# PLS3 (Plastin 3), Cavia porcellus

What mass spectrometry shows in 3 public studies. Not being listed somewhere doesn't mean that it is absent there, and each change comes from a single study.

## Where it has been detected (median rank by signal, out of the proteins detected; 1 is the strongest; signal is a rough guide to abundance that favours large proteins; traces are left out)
  sclera — #53 of 6100 (1 study)
  choroid — #140 of 6700 (1 study)
  cochlea — #140 of 1300 (1 study)

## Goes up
  left ventricle free wall of guinea pig hearts; aortic constriction plus isoproterenol heart failure vs sham control: 1.3x (n=4)